# Macaca mulatta ITIH3, Inter-alpha-trypsin inhibitor heavy chain 3 [F7GAT4]

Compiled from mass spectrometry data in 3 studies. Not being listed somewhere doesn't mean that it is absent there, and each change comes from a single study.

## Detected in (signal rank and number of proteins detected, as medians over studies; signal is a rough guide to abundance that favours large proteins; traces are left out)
cerebrospinal fluid | #250 of 750 (1 study)

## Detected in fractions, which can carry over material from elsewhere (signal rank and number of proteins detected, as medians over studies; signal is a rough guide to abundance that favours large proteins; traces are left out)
blood plasma, depleted of abundant proteins | #44 of 300 (1 study)
amniotic fluid, depleted of abundant proteins | #240 of 1300 (1 study)

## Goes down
gestation day 110 vs day 85 [albumin-depleted amniotic fluid from pregnant rhesus macaques]: 1.6-fold (n=7)
gestation day 135 vs day 85 [albumin-depleted amniotic fluid from pregnant rhesus macaques]: 1.5-fold (n=7)